# Proteome of 8–12 cell bovine (Bos taurus) embryos [1-319 of 1595]

Pools of four top-grade cattle embryos at the 8–12 cell stage were analysed whole, zona pellucida included. The study compared embryos grown in donor cows with embryos produced in vitro, but these pools are not labelled with their origin. In cattle the major activation of the embryo's own genome begins around this stage, so the proteome is still largely inherited from the oocyte.

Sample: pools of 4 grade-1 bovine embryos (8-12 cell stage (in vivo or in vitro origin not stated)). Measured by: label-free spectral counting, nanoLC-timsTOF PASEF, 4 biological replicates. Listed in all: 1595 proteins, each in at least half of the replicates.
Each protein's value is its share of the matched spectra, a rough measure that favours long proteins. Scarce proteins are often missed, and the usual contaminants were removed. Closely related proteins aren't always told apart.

Gene	Protein	Share (%)
MVP	Major vault protein	4.2
ZP4	Zona pellucida sperm-binding protein 4	1.3
HSPA5	Endoplasmic reticulum chaperone BiP	1.2
DYNC1H1	Dynein cytoplasmic 1 heavy chain 1	1.1
OPA1	Dynamin-like 120 kDa protein, form S1	1
ZP2	Zona pellucida sperm-binding protein 2	0.86
C3	Complement C3	0.84
NLRP5	NACHT, LRR and PYD domains-containing protein 5	0.8
HSPD1	60 kDa chaperonin	0.79
HSP90B1	Endoplasmin	0.77
HYOU1	Hypoxia up-regulated 1	0.75
PDIA3	Protein disulfide-isomerase A3	0.73
ATP5F1B	ATP synthase F(1) complex catalytic subunit beta, mitochondrial	0.72
HSPA8	Heat shock cognate 71 kDa protein	0.7
NLRP8	NLR family pyrin domain containing 8	0.68
ACTB	Actin, cytoplasmic 1	0.64
MYH10	Myosin-10	0.61
HADHA	Enoyl-CoA hydratase	0.6
ATP5F1A	ATP synthase subunit alpha	0.59
PDIA4	Protein disulfide-isomerase A4	0.58
HSP90AA1	Heat shock protein HSP 90-alpha	0.57
VCP	Transitional endoplasmic reticulum ATPase	0.56
HSPA9	Stress-70 protein, mitochondrial	0.53
MFGE8	Lactadherin	0.53
HSPA1B	Heat shock 70 kDa protein 1B	0.51
P4HB	Protein disulfide-isomerase	0.5
PADI6	Protein-arginine deiminase	0.49
ESYT1	Extended synaptotagmin 1	0.47
ZP3	Zona pellucida sperm-binding protein 3	0.46
NLRP13	NLR family pyrin domain containing 13	0.46
IMMT	MICOS complex subunit MIC60	0.45
SLC25A24	Mitochondrial adenyl nucleotide antiporter SLC25A24	0.45
LIG1	DNA ligase	0.45
CLTC	Clathrin heavy chain 1	0.45
OVGP1	Oviduct-specific glycoprotein	0.44
MTHFD1	C-1-tetrahydrofolate synthase, cytoplasmic	0.43
CKAP5	Cytoskeleton associated protein 5	0.43
LOC100301263	NACHT domain-containing protein	0.41
ACCSL	Aminotran_1_2 domain-containing protein	0.4
CLU	Clusterin	0.39
EZR	Ezrin	0.38
DLST	Dihydrolipoyllysine-residue succinyltransferase component of 2-oxoglutarate dehydrogenase complex, mitochondrial	0.37
CAND1	Cullin-associated NEDD8-dissociated protein 1	0.35
OGDH	2-oxoglutarate dehydrogenase complex component E1	0.35
FH	Fumarate hydratase, mitochondrial	0.33
TLE6	TLE family member 6, subcortical maternal complex member	0.33
GSTM3	Glutathione S-transferase	0.32
DYNLL1	Dynein light chain 1, cytoplasmic	0.31
MYH9	Myosin heavy chain 9	0.31
IGF2BP3	Insulin like growth factor 2 mRNA binding protein 3	0.3
EEF1A1	Elongation factor 1-alpha 1	0.3
NLRP14	NLR family pyrin domain containing 14	0.29
UHRF1	E3 ubiquitin-protein ligase UHRF1	0.29
STIP1	Stress-induced-phosphoprotein 1	0.29
RAB1A	RAB1A, member RAS oncogene family	0.29
ACAA2	3-ketoacyl-CoA thiolase, mitochondrial	0.28
ACO2	Aconitate hydratase, mitochondrial	0.28
ATP1A1	Sodium/potassium-transporting ATPase subunit alpha-1	0.28
NSF	Vesicle-fusing ATPase	0.28
NLRP9	NACHT, LRR and PYD domains-containing protein 9	0.27
PDIA6	Protein disulfide isomerase family A member 6	0.27
EPB41L2	Erythrocyte membrane protein band 4.1 like 2	0.27
MDH2	Malate dehydrogenase, mitochondrial	0.27
HSPA2	Heat shock 70kDa protein 1A	0.26
AKR1B1	Aldo-keto reductase family 1 member B1	0.26
UHRF2	RING-type E3 ubiquitin transferase	0.26
EEF1D	Elongation factor 1-delta	0.26
GAPDH	Glyceraldehyde-3-phosphate dehydrogenase	0.25
STOML2	Stomatin (EPB72)-like 2	0.25
PTGFRN	Prostaglandin F2 receptor inhibitor	0.25
RPN1	Dolichyl-diphosphooligosaccharide--protein glycosyltransferase subunit 1	0.25
MYO5B	Myosin VB	0.25
YWHAE	14-3-3 protein epsilon	0.25
KPNB1	Karyopherin subunit beta 1	0.24
TUBA1C	Tubulin alpha-1C chain	0.23
CCT8	T-complex protein 1 subunit theta	0.23
HADHB	Trifunctional enzyme subunit beta, mitochondrial	0.23
TACC3	TACC3 protein	0.22
PHB1	Prohibitin 1	0.22
DLD	Dihydrolipoyl dehydrogenase, mitochondrial	0.22
BASP1	Brain acid soluble protein 1	0.22
GANAB	Glucosidase II alpha subunit	0.22
PLIN2	Perilipin-2	0.22
TUFM	Elongation factor Tu, mitochondrial	0.21
VDAC1	Non-selective voltage-gated ion channel VDAC1	0.21
TCP1	CCT-alpha	0.21
TUBB4B	Tubulin beta-4B chain	0.21
VAPB	Vesicle-associated membrane protein-associated protein B	0.2
SPTAN1	Spectrin alpha, non-erythrocytic 1	0.2
CCT2	T-complex protein 1 subunit beta	0.2
CALR	Calreticulin	0.2
HSPB1	Heat shock protein beta-1	0.2
MSN	Moesin	0.19
CCT3	T-complex protein 1 subunit gamma	0.19
HSPA4	Heat shock 70 kDa protein 4	0.19
IQGAP2	IQ motif containing GTPase activating protein 2	0.19
ACAT1	Acetyl-CoA acetyltransferase, mitochondrial	0.19
PRDX4	Peroxiredoxin-4	0.19
NADK2	NAD kinase 2, mitochondrial	0.19
NASP	Nuclear autoantigenic sperm protein	0.18
ETFA	Electron transfer flavoprotein subunit alpha	0.18
CTNNA1	Catenin alpha-1	0.18
KHDC3L	KH domain containing 3 like, subcortical maternal complex member	0.18
CANX	Calnexin	0.18
PKM	Pyruvate kinase	0.18
SLC25A6	ADP/ATP translocase 3	0.18
AFG3L2	Mitochondrial inner membrane m-AAA protease component AFG3L2	0.18
TLL2	Metalloendopeptidase	0.17
UGGT2	UDP-glucose glycoprotein glucosyltransferase 2	0.17
SERPINE2	Serine protease inhibitor clade E member 2	0.17
HSPH1	Heat shock protein 105 kDa	0.17
CKMT1	Creatine kinase U-type, mitochondrial	0.17
TUBB5	Tubulin beta-5 chain	0.17
HSD17B1	Estradiol 17-beta-dehydrogenase	0.17
DLAT	Dihydrolipoyllysine-residue acetyltransferase component of pyruvate dehydrogenase complex	0.17
ACTN4	Alpha-actinin-4	0.17
PRDX1	Peroxiredoxin-1	0.16
SHOC2	Leucine-rich repeat protein SHOC-2	0.16
HIBADH	3-hydroxyisobutyrate dehydrogenase, mitochondrial	0.16
COPA	Coatomer subunit alpha	0.16
HSP90AB1	Heat shock protein HSP 90-beta	0.16
TIMM44	Mitochondrial import inner membrane translocase subunit TIM44	0.16
PRDX3	Thioredoxin-dependent peroxide reductase, mitochondrial	0.16
UQCRC2	Cytochrome b-c1 complex subunit 2, mitochondrial	0.16
STUB1	STIP1 homology and U-box containing protein 1	0.15
SERPINA3-2/SERPINA3-1	Serpin A3-2	0.15
PHB2	Prohibitin-2	0.15
ALDH2	Aldehyde dehydrogenase, mitochondrial	0.15
AIFM1	Apoptosis inducing factor mitochondria associated 1	0.15
ANXA5	Annexin	0.15
RAB5B	RAB5B, member RAS oncogene family	0.15
RAB1B	Ras-related protein Rab-1B	0.15
SERPINA3-7	Serpin A3-7	0.15
PDHB	Pyruvate dehydrogenase E1 component subunit beta, mitochondrial	0.15
YWHAZ	14-3-3 protein zeta/delta	0.15
EEF1G	Elongation factor 1-gamma	0.15
OGDHL	Oxoglutarate dehydrogenase L	0.15
BCAP31	B-cell receptor-associated protein	0.15
ALDH7A1	Alpha-aminoadipic semialdehyde dehydrogenase	0.15
UQCRC1	Cytochrome b-c1 complex subunit 1, mitochondrial	0.15
DNAJC13	DnaJ heat shock protein family (Hsp40) member C13	0.14
RAB2A	RAB2A, member RAS oncogene family	0.14
NLRP2	Uncharacterized protein	0.14
G3N0Q3	CULLIN_2 domain-containing protein	0.14
KIF23	Kinesin family member 23	0.14
OOEP	Oocyte-expressed protein homolog	0.14
CCT6A	T-complex protein 1 subunit zeta	0.14
DCTN2	Dynactin subunit 2	0.14
CCT7	T-complex protein 1 subunit eta	0.14
UBB/UBC/RPS27A/…	Polyubiquitin-B	0.14
RAB11B	Ras-related protein Rab-11B	0.14
HSPA4L	Heat shock protein family A (Hsp70) member 4 like	0.13
IARS2	Isoleucyl-tRNA synthetase	0.13
LOC112445649	Histone H4	0.13
DDX6	RNA helicase	0.13
ASTL	Metalloendopeptidase	0.13
RMDN3	Regulator of microtubule dynamics protein 3	0.13
SPTBN1	Spectrin beta chain	0.13
ITGA6	Integrin subunit alpha 6	0.13
GCAT	2-amino-3-ketobutyrate coenzyme A ligase, mitochondrial	0.13
UCHL1	Ubiquitin carboxyl-terminal hydrolase isozyme L1	0.13
RAB7A	Ras-related protein Rab-7a	0.13
KTN1	Kinectin 1	0.13
AK2	Adenylate kinase 2, mitochondrial	0.13
SUGT1	Protein SGT1 homolog	0.13
MYO1B	MYO1B protein	0.13
PRDX2	Peroxiredoxin-2	0.13
CALU	Calumenin	0.13
C1QBP	Complement component 1 Q subcomponent-binding protein, mitochondrial	0.13
PEBP1	Phosphatidylethanolamine-binding protein 1	0.12
DCTN1	Dynactin subunit 1	0.12
IARS1	Isoleucyl-tRNA synthetase	0.12
ERP29	Endoplasmic reticulum resident protein 29	0.12
UGP2	UTP--glucose-1-phosphate uridylyltransferase	0.12
MLEC	MLEC protein	0.12
LONP1	Lon protease homolog, mitochondrial	0.12
APMAP	Adipocyte plasma membrane-associated protein	0.12
CDK5	Cyclin-dependent kinase 5	0.12
CUL3	Cullin 3	0.12
ANXA6	Annexin A6	0.12
PSMD11	26S proteasome non-ATPase regulatory subunit 11	0.12
NAP1L4	Nucleosome assembly protein 1-like 4	0.11
SLC3A2	SLC3A2 protein	0.11
PIWIL3	PIWIL3	0.11
IQGAP1	IQ motif containing GTPase activating protein 1	0.11
INPP1	Inositol polyphosphate 1-phosphatase	0.11
CCT5	Chaperonin containing TCP1 subunit 5	0.11
PALM3	Paralemmin 3	0.11
ABCB1	Uncharacterized protein	0.11
LOC515570	SpaA domain-containing protein	0.11
G3MXK7	Ferritin	0.11
EEA1	Early endosome antigen 1	0.11
NDUFS1	NADH-ubiquinone oxidoreductase 75 kDa subunit, mitochondrial	0.11
SUCLG2	Succinate--CoA ligase [GDP-forming] subunit beta, mitochondrial	0.11
CCT4	T-complex protein 1 subunit delta	0.11
EPRS1	Glutamyl-tRNA synthetase	0.11
NCL	Nucleolin	0.11
ACAA1	Acetyl-CoA acyltransferase 1	0.11
VDAC3	Non-selective voltage-gated ion channel VDAC3	0.11
ME1	Malic enzyme	0.11
TMED10	Transmembrane emp24 domain-containing protein 10	0.11
ACSL5	Acyl-CoA synthetase long-chain family member 5	0.11
PLAA	PLAA protein	0.11
FMNL2	Formin-like protein 2	0.11
ENO1	Alpha-enolase	0.11
AURKA	Aurora kinase A	0.11
EIF4G1	Eukaryotic translation initiation factor 4 gamma 1	0.11
P4HA1	Prolyl 4-hydroxylase subunit alpha-1	0.1
ECHS1	Enoyl-CoA hydratase, mitochondrial	0.1
MYL12B/MYL9	Myosin regulatory light chain 12B	0.1
CLGN	Calmegin	0.1
GOT2	Aspartate aminotransferase, mitochondrial	0.1
RAB6A	Uncharacterized protein	0.1
SLC25A15	Solute carrier family 25 (Mitochondrial carrier	0.1
TMEM43	Transmembrane protein 43	0.1
NPM2	Nucleophosmin/nucleoplasmin 2	0.1
ENSEMBL:ENSBTAP00000024462	(Bos taurus) 47 kDa protein	0.1
SEC22B	SEC22 homolog B, vesicle trafficking protein	0.1
TPD52L2	TPD52 like 2	0.1
RTCB	RNA-splicing ligase RtcB homolog	0.1
AKR1A1	Aldo-keto reductase family 1 member A1	0.099
PARK7	Parkinson disease protein 7 homolog	0.098
PSMC3	Proteasome 26S subunit, ATPase 3	0.098
VAMP3	Vesicle-associated membrane protein 3	0.098
RPN2	Dolichyl-diphosphooligosaccharide--protein glycosyltransferase subunit 2	0.098
COPG1	Coatomer subunit gamma-1	0.096
YBX2	Y-box binding protein 2	0.096
KPNA7	Importin subunit alpha-8	0.096
TRAP1	Heat shock protein 75 kDa, mitochondrial	0.096
COCH	Cochlin	0.096
LAMTOR5	Ragulator complex protein LAMTOR5	0.095
TMED2	GOLD domain-containing protein	0.095
POR	NADPH--cytochrome P450 reductase	0.095
PRXL2A	Peroxiredoxin-like 2A	0.095
CTNND1	Catenin delta 1	0.095
CAPZA1	F-actin-capping protein subunit alpha-1	0.095
PDK3	Protein-serine/threonine kinase	0.095
APEH	Acylamino-acid-releasing enzyme	0.093
LARS1	Leucyl-tRNA synthetase	0.092
CS	Citrate synthase, mitochondrial	0.092
ETFDH	Electron transfer flavoprotein-ubiquinone oxidoreductase, mitochondrial	0.092
CYB5A	Cytochrome b5	0.092
AGT	Angiotensinogen	0.091
ENSEMBL:ENSBTAP00000007350	(Bos taurus) similar to Complement C4-A precursor	0.091
SAMM50	Sorting and assembly machinery component 50 homolog	0.091
RALB	Small monomeric GTPase	0.091
EIF4A1	Eukaryotic initiation factor 4A-I	0.091
HSD17B10	3-hydroxyacyl-CoA dehydrogenase type-2	0.091
EEF1B	Elongation factor 1-beta	0.09
LAMP2	Lysosomal associated membrane protein 2	0.09
CISD1	CDGSH iron-sulfur domain-containing protein 1	0.09
Q1RMN8	Ig-like domain-containing protein	0.089
CALM	Calmodulin	0.088
NDC1	Nucleoporin NDC1	0.088
CCNI2	Cyclin I family member 2	0.088
HMOX2	Heme oxygenase (biliverdin-producing)	0.088
TOMM70	Translocase of outer mitochondrial membrane 70	0.087
VPS35	Vacuolar protein sorting-associated protein 35	0.087
AP2B1	AP-2 complex subunit beta	0.086
PSMC5	26S proteasome regulatory subunit 8	0.086
ORM1	Alpha-1-acid glycoprotein	0.086
RAB9A	RAB9A, member RAS oncogene family	0.086
CYB5R3	NADH-cytochrome b5 reductase 3	0.086
USP9X	Ubiquitinyl hydrolase 1	0.086
MYO6	Unconventional myosin-VI	0.085
ITGB1	Integrin beta-1	0.085
RAP1B	Ras-related protein Rap-1b	0.085
HSPE1	10 kDa heat shock protein, mitochondrial	0.085
PRDX5	Peroxiredoxin-5, mitochondrial	0.085
MICOS13	MICOS complex subunit MIC13	0.085
P02081	Hemoglobin fetal subunit beta	0.084
ACAD9	Acyl-CoA dehydrogenase family member 9	0.084
NIPSNAP2	Glioblastoma amplified sequence	0.084
DSTN	Destrin	0.084
PDHA1	Pyruvate dehydrogenase E1 component subunit alpha, somatic form, mitochondrial	0.083
EIF5B	Eukaryotic translation initiation factor 5B	0.083
VARS1	Valyl-tRNA synthetase	0.082
CRAT	Carnitine O-acetyltransferase	0.082
PACSIN2	Protein kinase C and casein kinase substrate in neurons 2	0.082
ITPR1	Inositol 1,4,5-trisphosphate receptor type 1	0.082
GSR	Glutathione reductase	0.082
ANXA11	Annexin A11	0.081
PRDX6	Peroxiredoxin-6	0.081
CHCHD3	MICOS complex subunit MIC19	0.081
SCARB2	Scavenger receptor class B member 2	0.081
SQOR	Pyr_redox_2 domain-containing protein	0.081
DYNC1I2	Cytoplasmic dynein 1 intermediate chain 2	0.081
PDIA5	Protein disulfide-isomerase A5	0.081
ETFB	Electron transfer flavoprotein subunit beta	0.081
COPS4	COP9 signalosome complex subunit 4	0.08
TMX2	Thioredoxin-related transmembrane protein 2	0.08
RACGAP1	Rac GTPase activating protein 1	0.08
DNAJA1	DnaJ homolog subfamily A member 1	0.079
MYO1C	Unconventional myosin-Ic	0.079
H2BC12	Histone H2B type 1	0.079
SACM1L	Phosphatidylinositol-3-phosphatase SAC1	0.078
PSMC2	26S proteasome regulatory subunit 7	0.078
IDH3A	Isocitrate dehydrogenase	0.078
RARS1	Arginine--tRNA ligase, cytoplasmic	0.078
MAP1B	Microtubule associated protein 1B	0.077
CAD	Aspartate carbamoyltransferase	0.077
SLC25A13	Solute carrier family 25 member 13	0.077
LDHA	L-lactate dehydrogenase A chain	0.077
SSBP1	Single-stranded DNA-binding protein, mitochondrial	0.077
SKP1	S-phase kinase-associated protein 1	0.077
DNAJA3	Uncharacterized protein	0.077
ATP5PO	ATP synthase peripheral stalk subunit OSCP, mitochondrial	0.077
PSMD2	26S proteasome non-ATPase regulatory subunit 2	0.076
DHODH	Dihydroorotate dehydrogenase (quinone), mitochondrial	0.076
LGALS1	Galectin-1	0.076
ATP5F1C	ATP synthase F(1) complex subunit gamma, mitochondrial	0.076
SOD2	Superoxide dismutase [Mn], mitochondrial	0.076
GRPEL1	GrpE protein homolog 1, mitochondrial	0.075
MYL6	Myosin light polypeptide 6	0.075
PGK1	Phosphoglycerate kinase 1	0.074
ESD	S-formylglutathione hydrolase	0.074
DYNC1LI1	Dynein light intermediate chain	0.074
DDX3X	RNA helicase	0.074
UBA1	Ubiquitin-like modifier-activating enzyme 1	0.073

Oviduct-specific glycoprotein (oviductin) ranks among the more abundant proteins; it is secreted by the oviduct lining, not made by the embryo, and is taken up by embryos exposed to oviduct fluid. Oocyte-derived subcortical maternal complex proteins (NLRP5, TLE6, PADI6), other oocyte NLRP proteins (NLRP8, NLRP13) and the zona proteins ZP2, ZP3 and ZP4 remain prominent.